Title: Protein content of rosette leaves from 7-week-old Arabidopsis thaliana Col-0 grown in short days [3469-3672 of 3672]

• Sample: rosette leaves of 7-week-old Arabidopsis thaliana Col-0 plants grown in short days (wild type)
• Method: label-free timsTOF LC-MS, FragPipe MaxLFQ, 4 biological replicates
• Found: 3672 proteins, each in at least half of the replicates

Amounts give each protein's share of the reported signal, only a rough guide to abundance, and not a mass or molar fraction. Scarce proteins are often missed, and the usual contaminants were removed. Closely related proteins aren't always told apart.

Gene	Name	Amount (ppm)	Found in
MRF1	MA3 DOMAIN-CONTAINING TRANSLATION REGULATORY FACTOR 1	22	3/4
At3g45190	SIT4 phosphatase-associated family protein	22	3/4
At1g53440	Probable LRR receptor-like serine/threonine-protein kinase At1g53440	22	4/4
RTM2	Protein RESTRICTED TEV MOVEMENT 2	22	2/4
At5g38160	(thale cress) hypothetical protein	22	2/4
PUX11	Plant UBX domain-containing protein 11	22	2/4
At3g17520	Late embryogenesis abundant protein (LEA) family protein	22	2/4
HISN5A	Imidazoleglycerol-phosphate dehydratase 1, chloroplastic	22	2/4
RPL5B	Large ribosomal subunit protein uL18y	22	2/4
At4g36440	G-protein coupled receptor	22	2/4
SMC3	Structural maintenance of chromosomes protein 3	22	2/4
BCE2	Lipoamide acyltransferase component of branched-chain alpha-keto acid dehydrogenase complex, mitochondrial	22	2/4
CID4	Polyadenylate-binding protein-interacting protein 4	22	3/4
AMT1-1	Ammonium transporter 1 member 1	22	2/4
HSP17.7	17.7 kDa class II heat shock protein	22	2/4
TGD3	Protein TRIGALACTOSYLDIACYLGLYCEROL 3, chloroplastic	22	2/4
At1g29350	RNA polymerase II degradation factor-like protein (DUF1296)	21	2/4
GSTU21	Glutathione S-transferase U21	21	2/4
ABCI11	ABC transporter I family member 11, chloroplastic	21	2/4
CDS2	Phosphatidate cytidylyltransferase 2	21	3/4
PREP2	Presequence protease 2, chloroplastic/mitochondrial	21	2/4
OL2	Oleosin 20.3 kDa	21	2/4
At4g17270	Putative MO25-like protein At4g17270	21	3/4
RTNLB2	Reticulon-like protein B2	21	2/4
At4g36700	Vicilin-like seed storage protein At4g36700	21	2/4
EMB2444	EMBRYO DEFECTIVE 2444	21	2/4
ABCF3	ABC transporter F family member 3	20	2/4
RBG3	Glycine-rich RNA-binding protein 3, mitochondrial	20	2/4
PCC1	Cysteine-rich and transmembrane domain-containing protein PCC1	20	2/4
CPN10-1	10 kDa chaperonin 1, chloroplastic	20	2/4
At2g43620	Endochitinase At2g43620	20	2/4
ABR	ABA-response protein	20	2/4
AHL	3',5'-bisphosphate nucleotidase AHL	20	3/4
MT2A	Metallothionein-like protein 2A	20	2/4
At3g02200	Eukaryotic translation initiation factor 3 subunit M	20	2/4
GRIP	Protein GRIP	20	2/4
UBC27	Ubiquitin-conjugating enzyme E2 27	20	2/4
At3g30841	Metalloenzyme domain-containing protein	20	2/4
SR34A	Serine/arginine-rich splicing factor SR34A	20	2/4
DMR6	Protein DOWNY MILDEW RESISTANCE 6	20	2/4
Y14	RNA-binding protein Y14	20	2/4
BIG3	Brefeldin A-inhibited guanine nucleotide-exchange protein 3	20	4/4
At1g23180	ARM repeat superfamily protein	20	2/4
RAR1	Cysteine and histidine-rich domain-containing protein RAR1	20	2/4
APA2	Aspartic proteinase A2	19	2/4
P67	Pentatricopeptide repeat-containing protein At4g16390, chloroplastic	19	2/4
TCP22	Transcription factor TCP22	19	2/4
HSP70-5	Heat shock 70 kDa protein 5	19	2/4
At5g11900	Translation machinery-associated protein 22	19	3/4
NRAMP4	Metal transporter Nramp4	19	2/4
SYD	Chromatin structure-remodeling complex protein SYD	19	2/4
UGT85A5	UDP-glycosyltransferase 85A5	19	2/4
LEA7	Late embryogenesis abundant protein 7	19	2/4
At1g28350	Tyrosine--tRNA ligase 2, cytoplasmic	19	2/4
XI-K	Myosin-17	19	2/4
CSP3	Cold shock domain-containing protein 3	19	2/4
GLUTRBP	Glutamyl-tRNA reductase-binding protein, chloroplastic	19	2/4
At1g08370	mRNA-decapping enzyme-like protein	18	2/4
SSL10	Protein STRICTOSIDINE SYNTHASE-LIKE 10	18	2/4
At4g36530	AT4G36530 protein	18	2/4
NUDT23	Nudix hydrolase 23, chloroplastic	18	2/4
At2g43630	Nucleusenvelope protein	18	2/4
At5g40420	Oleosin 21.2 kDa	18	2/4
COQ6		18	2/4
ACLA-1	ATP-citrate synthase alpha chain protein 1	18	2/4
CLPS3	Protein CLP1 homolog	18	2/4
PTAC3	plastid transcriptionally active 3, PIGMENT DEFECTIVE 324	18	2/4
LRX4	Leucine-rich repeat extensin-like protein 4	18	3/4
EPSIN1	Clathrin interactor EPSIN 1	17	2/4
UBQ9	Polyubiquitin 9	17	2/4
CHC2	Clathrin heavy chain 2	17	2/4
AGO4	Protein argonaute 4	17	2/4
PIP2-7	Aquaporin PIP2-7	17	2/4
At5g53620	DUF7725 domain-containing protein	17	2/4
SR1IP1	BTB/POZ domain-containing protein SR1IP1	17	2/4
DCAF1	DDB1- and CUL4-associated factor homolog 1	17	3/4
UBA2C	UBP1-associated protein 2C	17	2/4
At3g47630	Phosphatidate cytidylyltransferase, mitochondrial	17	2/4
OXR3	oxidation resistance 3	17	2/4
SUC2	Sucrose transport protein SUC2	17	2/4
At2g32450	Uncharacterized TPR repeat-containing protein At2g32450	17	2/4
At1g09390	GDSL esterase/lipase At1g09390	17	2/4
LSM6B	Sm-like protein LSM36B	17	2/4
RABG3D	Ras-related protein RABG3d	17	2/4
AAP19-2	AP-1 complex subunit sigma-2	17	2/4
PME33	Probable pectinesterase/pectinesterase inhibitor 33	17	2/4
UBC1	Ubiquitin-conjugating enzyme E2 1	17	2/4
RH11	DEAD-box ATP-dependent RNA helicase 11	17	2/4
TOL6	TOM1-like protein 6	17	2/4
PTC52	Protochlorophyllide-dependent translocon component 52, chloroplastic	16	2/4
PPA4	Soluble inorganic pyrophosphatase 4	16	2/4
GAE6	UDP-glucuronate 4-epimerase 6	16	3/4
At2g36410	Expressed protein	16	2/4
RABA1B	Ras-related protein RABA1b	16	2/4
SSL7	Protein STRICTOSIDINE SYNTHASE-LIKE 7	16	3/4
At4g22300	Probable carboxylesterase SOBER1-like	16	2/4
CRK2	Cysteine-rich receptor-like protein kinase 2	16	2/4
At3g59500	Integral membrane HRF1 family protein	16	2/4
TMK3	Receptor-like kinase TMK3	16	2/4
At4g31790	Probable diphthine methyl ester synthase	16	2/4
RS41	Serine/arginine-rich splicing factor RS41	16	2/4
TUBB8	Tubulin beta-8 chain	16	2/4
SAD2	Importin beta-like SAD2	15	2/4
PAM16L2	Mitochondrial import inner membrane translocase subunit PAM16 like 2	15	2/4
UGT89C1	Flavonol 7-O-rhamnosyltransferase	15	2/4
DAPB2	4-hydroxy-tetrahydrodipicolinate reductase 2, chloroplastic	15	2/4
GLCAK1	Glucuronokinase 1	15	2/4
At1g36730	Probable eukaryotic translation initiation factor 5-1	15	2/4
At2g34160	Uncharacterized protein At2g34160	15	2/4
At1g69460	Transmembrane emp24 domain-containing protein p24delta10	15	2/4
At1g33680	KH domain-containing protein	15	2/4
At4g24330	At4g24330	15	2/4
PLDGAMMA1	Phospholipase D gamma 1	15	2/4
MTV9	PLANT-UNIQUE RAB5 EFFECTOR 2, modified transport to the vacuole 9	15	2/4
At3g07660	Flocculation protein (DUF1296)	15	2/4
SSL5	Protein STRICTOSIDINE SYNTHASE-LIKE 5	14	2/4
At1g65020	At1g65020	14	2/4
LECRK41	L-type lectin-domain containing receptor kinase IV.1	14	2/4
PRP39-1	Pre-mRNA-processing factor 39-1	14	2/4
At5g01260	Carbohydrate-binding-like fold	14	2/4
At3g47000	Glycosyl hydrolase family protein	14	2/4
At4g31115	DUF1997 family protein, putative (DUF1997)	14	2/4
POT4	Potassium transporter 4	14	2/4
OTU2	OVARIAN TUMOR DOMAIN-containing deubiquitinating enzyme 2	14	2/4
SCPL49	Serine carboxypeptidase-like 49	14	2/4
SBT4.11	Subtilisin-like protease SBT4.11	14	2/4
RHM3	Trifunctional UDP-glucose 4,6-dehydratase/UDP-4-keto-6-deoxy-D-glucose 3,5-epimerase/UDP-4-keto-L-rhamnose-reductase RHM3	14	2/4
At5g35735	Cytochrome b561 and DOMON domain-containing protein At5g35735	14	2/4
EM1	Em-like protein GEA1	14	2/4
AP2M	AP-2 complex subunit mu	14	2/4
FMOGS-OX5	Flavin-containing monooxygenase FMO GS-OX5	14	2/4
At5g59870	Probable histone H2A.7	14	2/4
ACH2	Acyl-CoA hydrolase 2	14	2/4
EDS1	Protein EDS1	14	2/4
CM2	Chorismate mutase 2	14	2/4
TRAPPC3		14	2/4
CSLB4	Cellulose synthase-like protein B4	14	2/4
PAD2	Proteasome subunit alpha type-7-B	14	2/4
CYP71B3	Cytochrome P450 71B3	14	2/4
CYP72A8	cytochrome P450, family 72, subfamily A, polypeptide 8	14	2/4
At5g20400	(thale cress) hypothetical protein	14	2/4
ABCB12	ABC transporter B family member 12	14	2/4
At1g16560	Post-GPI attachment to proteins factor 3	13	2/4
At5g66590	(thale cress) hypothetical protein	13	2/4
AAC3	ADP,ATP carrier protein 3, mitochondrial	13	2/4
UGT80A2	Sterol 3-beta-glucosyltransferase UGT80A2	13	2/4
At5g58110	AT5g58110/k21l19_90	13	2/4
At1g64760	Glucan endo-1,3-beta-glucosidase 8	13	2/4
CDA1	Cytidine deaminase 1	13	2/4
PPCS1	Phosphopantothenate--cysteine ligase 1	13	2/4
EIF2A	Eukaryotic translation initiation factor 2 subunit alpha	13	2/4
SWI3D	SWI/SNF complex subunit SWI3D	13	2/4
PMAT2	Phenolic glucoside malonyltransferase 2	13	2/4
At3g51130	PHAF1 protein At3g51130	13	2/4
CuAOgamma2	Amine oxidase [copper-containing] gamma 2	13	2/4
At1g49140	NADH dehydrogenase [ubiquinone] 1 beta subcomplex subunit 10-A	12	2/4
At1g18440	Peptidyl-tRNA hydrolase, chloroplastic	12	2/4
EULS3	Ricin B-like lectin EULS3	12	2/4
CRK17	Cysteine-rich receptor-like protein kinase 17	12	2/4
BCA5	Beta carbonic anhydrase 5, chloroplastic	12	2/4
BAK1	BRASSINOSTEROID INSENSITIVE 1-associated receptor kinase 1	12	2/4
RPA3B	Replication protein A 14 kDa subunit B	12	2/4
At5g61970	Signal recognition particle subunit SRP68	12	2/4
TERC	Thylakoid membrane protein TERC, chloroplastic	12	2/4
LRS1	LATERAL ROOT STIMULATOR 1	12	2/4
NUDT15	Nudix hydrolase 15, mitochondrial	12	2/4
At2g13440	Glucose-inhibited division family A protein	12	2/4
At5g58100	Transmembrane protein	12	2/4
MSL1	Mechanosensitive ion channel protein 1, mitochondrial	11	2/4
MIRO2	Mitochondrial Rho GTPase 2	11	2/4
SDH4	Succinate dehydrogenase subunit 4, mitochondrial	11	2/4
PAE8	Pectin acetylesterase 8	11	2/4
EIF4B2	Eukaryotic translation initiation factor 4B2	11	2/4
At2g35605	(thale cress) hypothetical protein	11	2/4
DAAR2	D-amino acid racemase2	11	2/4
ICP55	Intermediate cleaving peptidase 55, mitochondrial	11	2/4
PDE338	Protein PIGMENT DEFECTIVE 338, chloroplastic	11	2/4
At1g74330	Protein kinase superfamily protein	11	2/4
OTU5	OVARIAN TUMOR DOMAIN-containing deubiquitinating enzyme 5	11	2/4
AAE2	Isovalerate--CoA ligase AAE2	10	2/4
IPS2	Inositol-3-phosphate synthase isozyme 2	10	2/4
FTSH9	ATP-dependent zinc metalloprotease FTSH 9, chloroplastic	10	2/4
SRK2B	Serine/threonine-protein kinase SRK2B	10	2/4
CAMTA6	Calmodulin-binding transcription activator 6	10	2/4
ILA	Protein ILITYHIA	10	2/4
GLO4	Peroxisomal (S)-2-hydroxyacid oxidase GLO4	9.9	2/4
DSK2A	Ubiquitin domain-containing protein DSK2a	9.9	2/4
At4g09520	Uncharacterized protein AT4g09520	9.8	2/4
MDAR3	Monodehydroascorbate reductase 3	9.7	2/4
NPF2.10	Protein NRT1/ PTR FAMILY 2.10	9.7	2/4
KOC1	Protein KINASE OF THE OUTER CHLOROPLAST MEMBRANE 1	9.5	2/4
QQT2	GPN-loop GTPase QQT2	9.4	2/4
MOS4	Pre-mRNA-splicing factor SPF27 homolog	9.2	2/4
NUDT16	Nudix hydrolase 16, mitochondrial	8.9	2/4
CYB	Transmembrane emp24 domain-containing protein p24delta4	8.7	2/4
ACA2	Calcium-transporting ATPase 2, plasma membrane-type	8.6	2/4
At1g22330	RRM domain-containing protein	8.5	2/4
At1g71840	Transducin family protein / WD-40 repeat family protein	8.5	2/4
ZRF1a	ZUOTIN-RELATED FACTOR 1a, gonidialess A/Zuotin related factor A1	8.4	2/4
At2g03640	At2g03640	8.3	2/4
BGLU25	Probable inactive beta-glucosidase 25	7	2/4
At1g65820	Glutathione S-transferase 3, mitochondrial	6.9	2/4
At3g07680	Transmembrane emp24 domain-containing protein p24beta2	6.4	2/4
ATI2	ATG8-interacting protein 2	4.8	2/4